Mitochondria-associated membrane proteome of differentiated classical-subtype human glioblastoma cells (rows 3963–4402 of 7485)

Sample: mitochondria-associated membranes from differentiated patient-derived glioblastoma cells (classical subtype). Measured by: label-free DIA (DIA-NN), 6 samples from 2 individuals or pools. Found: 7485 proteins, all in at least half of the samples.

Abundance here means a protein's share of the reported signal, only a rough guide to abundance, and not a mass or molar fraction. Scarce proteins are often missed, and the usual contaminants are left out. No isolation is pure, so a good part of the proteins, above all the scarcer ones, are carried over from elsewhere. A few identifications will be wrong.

Proteasome subunit beta type-2 (PSMB2): 16 ppm; Membrane progestin receptor alpha (PAQR7): 16 ppm; Sentrin-specific protease 3 (SENP3): 16 ppm; FERM domain-containing protein 6 (FRMD6): 16 ppm; Nucleolar protein 14 (NOP14): 16 ppm; E3 ubiquitin-protein ligase UBR3 (UBR3): 16 ppm; Ribonucleoside-diphosphate reductase subunit M2 (RRM2): 16 ppm; Putative GTP-binding protein 6 (GTPBP6): 16 ppm; Ribosomal RNA-processing protein 7 homolog A (RRP7A): 16 ppm; Mitochondrial thiamine pyrophosphate carrier (SLC25A19): 16 ppm; Kinesin-like protein KIF20B (KIF20B): 16 ppm; Phosphatidylinositol 5-phosphate 4-kinase type-2 gamma (PIP4K2C): 16 ppm; RNA-binding motif, single-stranded-interacting protein 1 (RBMS1): 16 ppm; Angiopoietin-related protein 2 (ANGPTL2): 16 ppm; E3 ubiquitin-protein ligase MARCHF6 (MARCHF6): 16 ppm; DNA polymerase beta (POLB): 16 ppm; Ataxin-10 (ATXN10): 16 ppm; Ubiquinone biosynthesis O-methyltransferase, mitochondrial (COQ3): 16 ppm; Upstream stimulatory factor 2 (USF2): 16 ppm; GDP-fucose transporter 1 (SLC35C1): 16 ppm; Transforming growth factor beta-2 proprotein (TGFB2): 16 ppm; Cell division cycle-associated protein 2 (CDCA2): 16 ppm; Translation factor GUF1, mitochondrial (GUF1): 16 ppm.
Endophilin-B2 (SH3GLB2): 16 ppm; Carboxy-terminal domain RNA polymerase II polypeptide A small phosphatase 1 (CTDSP1): 16 ppm; Major facilitator superfamily domain-containing protein 12 (MFSD12): 16 ppm; Bifunctional purine biosynthesis protein ATIC (ATIC): 16 ppm; Eukaryotic translation initiation factor 3 subunit J (EIF3J): 16 ppm; E3 ubiquitin-protein ligase RNF5 (RNF5): 16 ppm; UL16-binding protein 2 (ULBP2): 16 ppm; NT-3 growth factor receptor (NTRK3): 16 ppm; U4/U6 small nuclear ribonucleoprotein Prp3 (PRPF3): 16 ppm; Alpha-galactosidase A (GLA): 16 ppm; MICOS complex subunit MIC25 (CHCHD6): 16 ppm; Cocaine esterase (CES2): 16 ppm; TGF-beta-activated kinase 1 and MAP3K7-binding protein 1 (TAB1): 16 ppm; Ubiquitin carboxyl-terminal hydrolase 48 (USP48): 16 ppm; Sphingosine 1-phosphate receptor 3 (S1PR3): 16 ppm; 1-phosphatidylinositol 4,5-bisphosphate phosphodiesterase eta-1 (PLCH1): 16 ppm; Nectin-1 (NECTIN1): 16 ppm; E3 ubiquitin-protein ligase TRIM32 (TRIM32): 16 ppm; Peptidyl-prolyl cis-trans isomerase NIMA-interacting 4 (PIN4): 16 ppm; Torsin-3A (TOR3A): 16 ppm; Alpha-1-syntrophin (SNTA1): 16 ppm; Vacuolar protein sorting-associated protein VTA1 homolog (VTA1): 16 ppm; ADP-ribosylation factor GTPase-activating protein 1 (ARFGAP1): 16 ppm.
Solute carrier organic anion transporter family member 3A1 (SLCO3A1): 16 ppm; Slit homolog 3 protein (SLIT3): 16 ppm; Nicotinamide phosphoribosyltransferase (NAMPT): 16 ppm; Histone-arginine methyltransferase CARM1 (CARM1): 16 ppm; Solute carrier family 25 member 16 (SLC25A16): 16 ppm; Conserved oligomeric Golgi complex subunit 3 (COG3): 16 ppm; Integrator complex subunit 7 (INTS7): 16 ppm; Nucleolar and spindle-associated protein 1 (NUSAP1): 16 ppm; Beta-centractin (ACTR1B): 16 ppm; ATPase family AAA domain-containing protein 5 (ATAD5): 16 ppm; Carbohydrate sulfotransferase 7 (CHST7): 16 ppm; Alpha-mannosidase 2x (MAN2A2): 16 ppm; Zinc transporter ZIP6 (SLC39A6): 16 ppm; UPF0729 protein C18orf32 (C18orf32): 16 ppm; 3'-5' RNA helicase YTHDC2 (YTHDC2): 16 ppm; Serine/threonine-protein kinase WNK1 (WNK1): 16 ppm; RNA-binding protein 34 (RBM34): 16 ppm; Magnesium transporter MRS2 homolog, mitochondrial (MRS2): 16 ppm; CCA tRNA nucleotidyltransferase 1, mitochondrial (TRNT1): 16 ppm; Phosphatidylinositol 5-phosphate 4-kinase type-2 beta (PIP4K2B): 16 ppm; Caveolae-associated protein 2 (CAVIN2): 16 ppm; Ferredoxin-2, mitochondrial (FDX2): 16 ppm; Protein pelota homolog (PELO): 15 ppm.
Histone acetyltransferase type B catalytic subunit (HAT1): 15 ppm; GAS2-like protein 1 (GAS2L1): 15 ppm; Plakophilin-2 (PKP2): 15 ppm; Negative elongation factor B (NELFB): 15 ppm; tRNA dimethylallyltransferase (TRIT1): 15 ppm; Zinc finger protein 354A (ZNF354A): 15 ppm; Protein SCAI (SCAI): 15 ppm; Neurogenic locus notch homolog protein 1 (NOTCH1): 15 ppm; REST corepressor 1 (RCOR1): 15 ppm; Cdc42 effector protein 4 (CDC42EP4): 15 ppm; CDGSH iron-sulfur domain-containing protein 3, mitochondrial (CISD3): 15 ppm; BEN domain-containing protein 3 (BEND3): 15 ppm; Protein MON2 homolog (MON2): 15 ppm; Protein mono-ADP-ribosyltransferase PARP16 (PARP16): 15 ppm; Myocyte-specific enhancer factor 2D (MEF2D): 15 ppm; Adenosine 5'-monophosphoramidase HINT1 (HINT1): 15 ppm; Mediator of RNA polymerase II transcription subunit 6 (MED6): 15 ppm; Multiple epidermal growth factor-like domains protein 8 (MEGF8): 15 ppm; Exosome complex component RRP46 (EXOSC5): 15 ppm; Glutaredoxin-related protein 5, mitochondrial (GLRX5): 15 ppm; Zinc finger CCCH domain-containing protein 7A (ZC3H7A): 15 ppm; Superkiller complex protein 2 (SKIC2): 15 ppm; Histone-lysine N-methyltransferase EZH2 (EZH2): 15 ppm.
Integrator complex subunit 5 (INTS5): 15 ppm; Cell division cycle protein 27 homolog (CDC27): 15 ppm; TATA-box-binding protein (TBP): 15 ppm; Protein IWS1 homolog (IWS1): 15 ppm; Transmembrane prolyl 4-hydroxylase (P4HTM): 15 ppm; MSL complex subunit 3 (MSL3): 15 ppm; Histone-lysine N-methyltransferase 2B (KMT2B): 15 ppm; Aminopeptidase B (RNPEP): 15 ppm; Nectin-3 (NECTIN3): 15 ppm; Protein kinase C epsilon type (PRKCE): 15 ppm; Acyl-CoA dehydrogenase family member 10 (ACAD10): 15 ppm; Striatin-3 (STRN3): 15 ppm; Intermembrane lipid transfer protein VPS13D (VPS13D): 15 ppm; Exosome complex component CSL4 (EXOSC1): 15 ppm; Receptor-type tyrosine-protein phosphatase mu (PTPRM): 15 ppm; Tetraspanin-13 (TSPAN13): 15 ppm; Signal transducer and activator of transcription 2 (STAT2): 15 ppm; Kinesin-like protein KIF11 (KIF11): 15 ppm; TBC1 domain family member 10A (TBC1D10A): 15 ppm; Vacuolar protein sorting-associated protein 26A (VPS26A): 15 ppm; Mothers against decapentaplegic homolog 3 (SMAD3): 15 ppm; Adenylate kinase isoenzyme 1 (AK1): 15 ppm; ATP synthase mitochondrial F1 complex assembly factor 2 (ATPAF2): 15 ppm.
Ras-related protein Rab-4A (RAB4A): 15 ppm; Matrix-remodeling-associated protein 5 (MXRA5): 15 ppm; Xyloside xylosyltransferase 1 (XXYLT1): 15 ppm; Serine/threonine-protein kinase TBK1 (TBK1): 15 ppm; E3 ubiquitin-protein ligase BRE1A (RNF20): 15 ppm; Sodium-dependent phosphate transporter 2 (SLC20A2): 15 ppm; Receptor-type tyrosine-protein phosphatase gamma (PTPRG): 15 ppm; Nitric oxide synthase-interacting protein (NOSIP): 15 ppm; Eukaryotic translation elongation factor 1 epsilon-1 (EEF1E1): 15 ppm; Phosphoribosylformylglycinamidine synthase (PFAS): 15 ppm; DNA-directed RNA polymerase I subunit RPA43 (POLR1F): 15 ppm; Large ribosomal subunit protein mL50 (MRPL50): 15 ppm; Regulator of microtubule dynamics protein 2 (RMDN2): 15 ppm; Peptidyl-prolyl cis-trans isomerase FKBP4 (FKBP4): 15 ppm; NHS-like protein 1 (NHSL1): 15 ppm; Protein SYS1 homolog (SYS1): 15 ppm; DDB1- and CUL4-associated factor 7 (DCAF7): 15 ppm; Mediator of RNA polymerase II transcription subunit 24 (MED24): 15 ppm; Rho guanine nucleotide exchange factor 6 (ARHGEF6): 15 ppm; WD repeat domain phosphoinositide-interacting protein 3 (WDR45B): 15 ppm; Sarcoplasmic/endoplasmic reticulum calcium ATPase regulator ARLN (ARLN): 15 ppm; Polypeptide N-acetylgalactosaminyltransferase 11 (GALNT11): 15 ppm; CCR4-NOT transcription complex subunit 2 (CNOT2): 15 ppm.
Heat shock protein beta-8 (HSPB8): 15 ppm; Rho GTPase-activating protein 21 (ARHGAP21): 15 ppm; Syndecan-1 (SDC1): 15 ppm; RNA-binding protein 10 (RBM10): 15 ppm; Pleckstrin homology domain-containing family A member 6 (PLEKHA6): 15 ppm; Tyrosine-protein kinase CSK (CSK): 15 ppm; DnaJ homolog subfamily C member 15 (DNAJC15): 15 ppm; Lathosterol oxidase (SC5D): 15 ppm; Interferon regulatory factor 2 (IRF2): 15 ppm; Tyrosine-protein phosphatase non-receptor type 9 (PTPN9): 15 ppm; Serine/arginine-rich splicing factor 4 (SRSF4): 15 ppm; Sodium-dependent phosphate transporter 1 (SLC20A1): 15 ppm; Muscleblind-like protein 2 (MBNL2): 15 ppm; WASH complex subunit 2A (WASHC2A): 15 ppm; NGFI-A-binding protein 2 (NAB2): 15 ppm; YTH domain-containing family protein 2 (YTHDF2): 15 ppm; Centrosomal protein of 41 kDa (CEP41): 15 ppm; Protein bicaudal D homolog 2 (BICD2): 15 ppm; Transcriptional adapter 3 (TADA3): 15 ppm; Rho GTPase-activating protein SYDE1 (SYDE1): 15 ppm; Cysteine-rich and transmembrane domain-containing protein 1 (CYSTM1): 15 ppm; Inhibitor of growth protein 3 (ING3): 15 ppm; A-kinase anchor protein 17A (AKAP17A): 15 ppm.
Osteopetrosis-associated transmembrane protein 1 (OSTM1): 15 ppm; Pyridoxal phosphate homeostasis protein (PLPBP): 15 ppm; Bridge-like lipid transfer protein family member 1 (BLTP1): 15 ppm; Trophoblast glycoprotein (TPBG): 15 ppm; Sideroflexin-2 (SFXN2): 15 ppm; Nuclear receptor-binding protein (NRBP1): 15 ppm; Beta-1,4-galactosyltransferase 4 (B4GALT4): 15 ppm; Protein VAC14 homolog (VAC14): 15 ppm; Protein Wnt-5a (WNT5A): 15 ppm; Elongin-B (ELOB): 15 ppm; AP-3 complex subunit sigma-1 (AP3S1): 15 ppm; Iron-sulfur cluster assembly 1 homolog, mitochondrial (ISCA1): 15 ppm; Apolipoprotein E (APOE): 15 ppm; ADP-ribosylation factor GTPase-activating protein 2 (ARFGAP2): 15 ppm; Leucine-rich repeat transmembrane protein FLRT3 (FLRT3): 15 ppm; Suppressor of SWI4 1 homolog (PPAN): 15 ppm; Histone deacetylase complex subunit SAP130 (SAP130): 15 ppm; Ubiquitin-fold modifier 1 (UFM1): 15 ppm; Lysine-specific demethylase 2B (KDM2B): 15 ppm; Fibronectin type III and SPRY domain-containing protein 1 (FSD1): 15 ppm; Zinc finger E-box-binding homeobox 1 (ZEB1): 15 ppm; Glycoprotein endo-alpha-1,2-mannosidase-like protein (MANEAL): 15 ppm; Myb/SANT-like DNA-binding domain-containing protein 2 (MSANTD2): 15 ppm.
Cap-specific mRNA (nucleoside-2'-O-)-methyltransferase 1 (CMTR1): 15 ppm; E3 ubiquitin-protein ligase MIB2 (MIB2): 15 ppm; Uncharacterized protein FLJ45252 (Q6ZSR9): 15 ppm; DGAT1/2-independent enzyme synthesizing storage lipids (TMEM68): 15 ppm; Taperin (TPRN): 15 ppm; Plexin-B3 (PLXNB3): 15 ppm; Charged multivesicular body protein 3 (CHMP3): 15 ppm; Serine/arginine-rich splicing factor 11 (SRSF11): 15 ppm; Spindlin-1 (SPIN1): 15 ppm; Selenoprotein N (SELENON): 15 ppm; Histone-lysine N-methyltransferase 2A (KMT2A): 15 ppm; Protein PRRC2C (PRRC2C): 15 ppm; YTH domain-containing protein 1 (YTHDC1): 15 ppm; ATP-dependent RNA helicase DHX8 (DHX8): 15 ppm; Rho GTPase-activating protein 18 (ARHGAP18): 14 ppm; BAG family molecular chaperone regulator 5 (BAG5): 14 ppm; Coiled-coil domain-containing protein 9B (CCDC9B): 14 ppm; Disks large-associated protein 4 (DLGAP4): 14 ppm; UPF0696 protein C11orf68 (C11orf68): 14 ppm; DNA replication licensing factor MCM6 (MCM6): 14 ppm; Dual specificity mitogen-activated protein kinase kinase 1 (MAP2K1): 14 ppm; Microtubule cross-linking factor 2 (MTCL2): 14 ppm; Eukaryotic translation initiation factor 3 subunit H (EIF3H): 14 ppm.
CAAX prenyl protease 2 (RCE1): 14 ppm; Mediator of RNA polymerase II transcription subunit 16 (MED16): 14 ppm; Regulation of nuclear pre-mRNA domain-containing protein 1B (RPRD1B): 14 ppm; Chromatin-remodeling ATPase INO80 (INO80): 14 ppm; Phospholipid-transporting ATPase ABCA1 (ABCA1): 14 ppm; Cyclin-dependent kinase 19 (CDK19): 14 ppm; Iron-sulfur cluster transfer protein NUBPL (NUBPL): 14 ppm; Ubiquitin carboxyl-terminal hydrolase isozyme L5 (UCHL5): 14 ppm; Dehydrogenase/reductase SDR family member 13 (DHRS13): 14 ppm; Striatin-4 (STRN4): 14 ppm; GRIP1-associated protein 1 (GRIPAP1): 14 ppm; Dynactin subunit 3 (DCTN3): 14 ppm; C-Jun-amino-terminal kinase-interacting protein 4 (SPAG9): 14 ppm; Serine/threonine-protein kinase RIO1 (RIOK1): 14 ppm; Androgen-induced gene 1 protein (AIG1): 14 ppm; STARD3 N-terminal-like protein (STARD3NL): 14 ppm; Inner centromere protein (INCENP): 14 ppm; Spastin (SPAST): 14 ppm; Retinol dehydrogenase 10 (RDH10): 14 ppm; Actin-related protein 8 (ACTR8): 14 ppm; Intraflagellar transport protein 140 homolog (IFT140): 14 ppm; 52 kDa repressor of the inhibitor of the protein kinase (THAP12): 14 ppm; Zinc finger protein 319 (ZNF319): 14 ppm.
Glutathione hydrolase 5 proenzyme (GGT5): 14 ppm; ADP-ribosylhydrolase ARH3 (ADPRS): 14 ppm; Bromodomain-containing protein 2 (BRD2): 14 ppm; AT-rich interactive domain-containing protein 5B (ARID5B): 14 ppm; BMP-2-inducible protein kinase (BMP2K): 14 ppm; Protein NEDD1 (NEDD1): 14 ppm; Protein arginine N-methyltransferase 5 (PRMT5): 14 ppm; Coenzyme Q-binding protein COQ10 homolog B, mitochondrial (COQ10B): 14 ppm; Ankyrin-2 (ANK2): 14 ppm; 5-aminolevulinate synthase, non-specific, mitochondrial (ALAS1): 14 ppm; Proteasome subunit beta type-5 (PSMB5): 14 ppm; GATOR2 complex protein MIOS (MIOS): 14 ppm; 2-methoxy-6-polyprenyl-1,4-benzoquinol methylase, mitochondrial (COQ5): 14 ppm; Protein FAM177A1 (FAM177A1): 14 ppm; Pre-mRNA-splicing factor 38B (PRPF38B): 14 ppm; Myosin-3 (MYH3): 14 ppm; 1,4-alpha-glucan-branching enzyme (GBE1): 14 ppm; Rho GTPase-activating protein 29 (ARHGAP29): 14 ppm; Lysophospholipase D GDPD1 (GDPD1): 14 ppm; Store-operated calcium entry-associated regulatory factor (SARAF): 14 ppm; Protein capicua homolog (CIC): 14 ppm; PRELI domain-containing protein 1, mitochondrial (PRELID1): 14 ppm; Glutathione peroxidase 7 (GPX7): 14 ppm.
Vesicle-associated membrane protein 4 (VAMP4): 14 ppm; Y-box-binding protein 3 (YBX3): 14 ppm; Partitioning defective 3 homolog B (PARD3B): 14 ppm; Membrane-bound transcription factor site-1 protease (MBTPS1): 14 ppm; Thymidylate synthase (TYMS): 14 ppm; Dynein light chain Tctex-type 1 (DYNLT1): 14 ppm; Low-density lipoprotein receptor-related protein 8 (LRP8): 14 ppm; Zinc finger protein 24 (ZNF24): 14 ppm; Endothelial protein C receptor (PROCR): 14 ppm; Uncharacterized protein C6orf47 (C6orf47): 14 ppm; U6 snRNA-associated Sm-like protein LSm4 (LSM4): 14 ppm; Inactive tyrosine-protein kinase PRAG1 (PRAG1): 14 ppm; Methionine-R-sulfoxide reductase B3 (MSRB3): 14 ppm; HBS1-like protein (HBS1L): 14 ppm; SID1 transmembrane family member 2 (SIDT2): 14 ppm; SCY1-like protein 2 (SCYL2): 14 ppm; Cyclic AMP-dependent transcription factor ATF-6 alpha (ATF6): 14 ppm; PCI domain-containing protein 2 (PCID2): 14 ppm; Tensin-2 (TNS2): 14 ppm; DNA dC->dU-editing enzyme APOBEC-3B (APOBEC3B): 14 ppm; Pericentrin (PCNT): 14 ppm; Leucine-rich repeat-containing protein 57 (LRRC57): 14 ppm; Mitochondrial mRNA pseudouridine synthase RPUSD3 (RPUSD3): 14 ppm.
Ubiquitin carboxyl-terminal hydrolase 54 (USP54): 14 ppm; Gamma-taxilin (TXLNG): 14 ppm; Transmembrane protein with metallophosphoesterase domain (TMPPE): 14 ppm; Interferon alpha/beta receptor 1 (IFNAR1): 14 ppm; Spliceosome-associated protein CWC15 homolog (CWC15): 14 ppm; Mitochondrial fission regulator 1 (MTFR1): 14 ppm; Hyaluronan mediated motility receptor (HMMR): 14 ppm; Palmitoyltransferase ZDHHC3 (ZDHHC3): 14 ppm; FERM domain-containing protein 4A (FRMD4A): 14 ppm; UDP-GalNAc:beta-1,3-N-acetylgalactosaminyltransferase 2 (B3GALNT2): 14 ppm; FAD synthase (FLAD1): 14 ppm; Membrane protein FAM174A (FAM174A): 14 ppm; Formin-like protein 1 (FMNL1): 14 ppm; Tyrosine-protein phosphatase non-receptor type 23 (PTPN23): 14 ppm; Calcium-binding protein 39 (CAB39): 14 ppm; Mitochondrial assembly of ribosomal large subunit protein 1 (MALSU1): 14 ppm; Programmed cell death protein 10 (PDCD10): 14 ppm; Exostosin-like 2 (EXTL2): 14 ppm; E3 ubiquitin-protein ligase MGRN1 (MGRN1): 14 ppm; Histone deacetylase 3 (HDAC3): 14 ppm; YEATS domain-containing protein 4 (YEATS4): 14 ppm; 60S ribosome subunit biogenesis protein NIP7 homolog (NIP7): 14 ppm; Ral GTPase-activating protein subunit beta (RALGAPB): 14 ppm.
Complement C3 (C3): 14 ppm; PHD finger protein 19 (PHF19): 14 ppm; Poly(ADP-ribose) glycohydrolase (PARG): 14 ppm; MAP7 domain-containing protein 3 (MAP7D3): 14 ppm; Pseudouridylate synthase TRUB1 (TRUB1): 14 ppm; Centrobin (CNTROB): 14 ppm; TBC domain-containing protein kinase-like protein (TBCK): 14 ppm; GRB10-interacting GYF protein 2 (GIGYF2): 14 ppm; Signal-induced proliferation-associated 1-like protein 2 (SIPA1L2): 14 ppm; COP9 signalosome complex subunit 6 (COPS6): 14 ppm; Coilin (COIL): 14 ppm; CASP8-associated protein 2 (CASP8AP2): 14 ppm; Nuclear factor NF-kappa-B p100 subunit (NFKB2): 14 ppm; Mothers against decapentaplegic homolog 2 (SMAD2): 14 ppm; SRC kinase signaling inhibitor 1 (SRCIN1): 14 ppm; Centromere protein C (CENPC): 14 ppm; N-alpha-acetyltransferase 50 (NAA50): 14 ppm; Retinoic acid-induced protein 1 (RAI1): 14 ppm; Lactoylglutathione lyase (GLO1): 14 ppm; E3 SUMO-protein ligase PIAS2 (PIAS2): 14 ppm; E3 ubiquitin-protein ligase HECTD1 (HECTD1): 14 ppm; Vacuolar protein sorting-associated protein 26C (VPS26C): 14 ppm; Rho guanine nucleotide exchange factor 17 (ARHGEF17): 14 ppm.
Ras and EF-hand domain-containing protein (RASEF): 14 ppm; CDK-activating kinase assembly factor MAT1 (MNAT1): 14 ppm; Kinesin-like protein KIF14 (KIF14): 14 ppm; Motile sperm domain-containing protein 1 (MOSPD1): 14 ppm; Battenin (CLN3): 14 ppm; Mitogen-activated protein kinase kinase kinase 20 (MAP3K20): 14 ppm; Metastasis-associated protein MTA3 (MTA3): 14 ppm; Poly [ADP-ribose] polymerase 2 (PARP2): 14 ppm; Zinc finger protein 687 (ZNF687): 14 ppm; Rho family-interacting cell polarization regulator 1 (RIPOR1): 14 ppm; Protein sprouty homolog 4 (SPRY4): 14 ppm; Polyhomeotic-like protein 3 (PHC3): 14 ppm; Lysine-specific demethylase 5B (KDM5B): 14 ppm; Protein-lysine 6-oxidase (LOX): 14 ppm; Transcription initiation factor TFIID subunit 9B (TAF9B): 14 ppm; ATP-binding cassette sub-family C member 5 (ABCC5): 14 ppm; Neuronal calcium sensor 1 (NCS1): 13 ppm; Histone H1.1 (H1-1): 13 ppm; Serine/threonine-protein kinase tousled-like 1 (TLK1): 13 ppm; ATP-binding cassette sub-family A member 2 (ABCA2): 13 ppm; Protein LSM14 homolog A (LSM14A): 13 ppm; Putative RNA-binding protein Luc7-like 1 (LUC7L): 13 ppm; GTP-binding protein 8 (GTPBP8): 13 ppm.
TBC1 domain family member 5 (TBC1D5): 13 ppm; Focal adhesion kinase 1 (PTK2): 13 ppm; Epimerase family protein SDR39U1 (SDR39U1): 13 ppm; DCC-interacting protein 13-alpha (APPL1): 13 ppm; Signal transducing adapter molecule 2 (STAM2): 13 ppm; CGG triplet repeat-binding protein 1 (CGGBP1): 13 ppm; Luc7-like protein 3 (LUC7L3): 13 ppm; Transmembrane protein 192 (TMEM192): 13 ppm; Semaphorin-5A (SEMA5A): 13 ppm; Nuclear transcription factor Y subunit beta (NFYB): 13 ppm; Disks large-associated protein 5 (DLGAP5): 13 ppm; Ribonucleases P/MRP protein subunit POP1 (POP1): 13 ppm; Eukaryotic translation initiation factor 2D (EIF2D): 13 ppm; Condensin-2 complex subunit G2 (NCAPG2): 13 ppm; 3'(2'),5'-bisphosphate nucleotidase 1 (BPNT1): 13 ppm; LLGL scribble cell polarity complex component 2 (LLGL2): 13 ppm; Unhealthy ribosome biogenesis protein 2 homolog (URB2): 13 ppm; Negative elongation factor C/D (NELFCD): 13 ppm; THO complex subunit 7 (THOC7): 13 ppm; N-alpha-acetyltransferase 15, NatA auxiliary subunit (NAA15): 13 ppm; 55 kDa erythrocyte membrane protein (MPP1): 13 ppm; Nuclear factor related to kappa-B-binding protein (NFRKB): 13 ppm; Adenylate kinase 4, mitochondrial (AK4): 13 ppm.
Carbohydrate sulfotransferase 11 (CHST11): 13 ppm; Protein phosphatase methylesterase 1 (PPME1): 13 ppm; Guanylate-binding protein 1 (GBP1): 13 ppm; Probable serine carboxypeptidase CPVL (CPVL): 13 ppm; Laminin subunit alpha-4 (LAMA4): 13 ppm; Cytochrome c oxidase assembly protein COX11, mitochondrial (COX11): 13 ppm; Integrator complex subunit 9 (INTS9): 13 ppm; A-kinase anchor protein 10, mitochondrial (AKAP10): 13 ppm; Protein PRRC2A (PRRC2A): 13 ppm; Platelet-activating factor acetylhydrolase IB subunit alpha1 (PAFAH1B3): 13 ppm; Inactive rhomboid protein 1 (RHBDF1): 13 ppm; DEP domain-containing protein 7 (DEPDC7): 13 ppm; Pseudouridylate synthase TRUB2, mitochondrial (TRUB2): 13 ppm; Breast cancer anti-estrogen resistance protein 1 (BCAR1): 13 ppm; DNA topoisomerase 2-binding protein 1 (TOPBP1): 13 ppm; Angiomotin-like protein 1 (AMOTL1): 13 ppm; Transcription factor SOX-2 (SOX2): 13 ppm; cAMP-dependent protein kinase catalytic subunit beta (PRKACB): 13 ppm; Calmin (CLMN): 13 ppm; Glycosylated lysosomal membrane protein (GLMP): 13 ppm; Phospholipid-transporting ATPase ABCA3 (ABCA3): 13 ppm; Importin-4 (IPO4): 13 ppm; 12S rRNA N(4)-cytidine methyltransferase METTL15 (METTL15): 13 ppm.
Neuralized-like protein 4 (NEURL4): 13 ppm; Phosphatidylinositol 3,4,5-trisphosphate 5-phosphatase 2 (INPPL1): 13 ppm; PHD finger protein 3 (PHF3): 13 ppm; Arfaptin-1 (ARFIP1): 13 ppm; Protocadherin gamma-A10 (PCDHGA10): 13 ppm; Bridge-like lipid transfer protein family member 3B (BLTP3B): 13 ppm; Histone-lysine N-methyltransferase 2D (KMT2D): 13 ppm; Microtubule-associated protein RP/EB family member 2 (MAPRE2): 13 ppm; Alpha-L-iduronidase (IDUA): 13 ppm; Cysteine-rich motor neuron 1 protein (CRIM1): 13 ppm; Phosphatidylethanolamine-binding protein 1 (PEBP1): 13 ppm; WD repeat-containing protein 37 (WDR37): 13 ppm; Sodium- and chloride-dependent glycine transporter 1 (SLC6A9): 13 ppm; Mitochondrial import receptor subunit TOM6 homolog (TOMM6): 13 ppm; Vinexin (SORBS3): 13 ppm; Matrix metalloproteinase-15 (MMP15): 13 ppm; Protein FAM171A1 (FAM171A1): 13 ppm; NEDD4-like E3 ubiquitin-protein ligase WWP2 (WWP2): 13 ppm; Large ribosomal subunit protein bL32m (MRPL32): 13 ppm; AH receptor-interacting protein (AIP): 13 ppm; E3 SUMO-protein ligase PIAS1 (PIAS1): 13 ppm; Pleckstrin homology domain-containing family O member 2 (PLEKHO2): 13 ppm; Selenoprotein S (SELENOS): 13 ppm.
WD repeat and HMG-box DNA-binding protein 1 (WDHD1): 13 ppm; ATPase family AAA domain-containing protein 2B (ATAD2B): 13 ppm; Target of EGR1 protein 1 (TOE1): 13 ppm; Forkhead box protein P4 (FOXP4): 13 ppm; Protein Aster-B (GRAMD1B): 13 ppm; Protein Jade-3 (JADE3): 13 ppm; Pecanex-like protein 1 (PCNX1): 13 ppm; High mobility group protein HMGI-C (HMGA2): 13 ppm; Transmembrane protein 59 (TMEM59): 13 ppm; Thioredoxin-like protein 1 (TXNL1): 13 ppm; Protein TASOR (TASOR): 13 ppm; Histone lysine demethylase PHF8 (PHF8): 13 ppm; MOB-like protein phocein (MOB4): 13 ppm; Myomegalin (PDE4DIP): 13 ppm; Unconventional myosin-XIX (MYO19): 13 ppm; TBC1 domain family member 4 (TBC1D4): 13 ppm; Solute carrier family 25 member 33 (SLC25A33): 13 ppm; Ran-specific GTPase-activating protein (RANBP1): 13 ppm; Dedicator of cytokinesis protein 10 (DOCK10): 13 ppm; Collagen alpha-1(VII) chain (COL7A1): 13 ppm; Folylpolyglutamate synthase, mitochondrial (FPGS): 13 ppm; Clustered mitochondria protein homolog (CLUH): 13 ppm; Beta-1,3-galactosyl-O-glycosyl-glycoprotein beta-1,6-N-acetylglucosaminyltransferase (GCNT1): 13 ppm.
CTTNBP2 N-terminal-like protein (CTTNBP2NL): 13 ppm; RNA demethylase ALKBH5 (ALKBH5): 13 ppm; Parafibromin (CDC73): 13 ppm.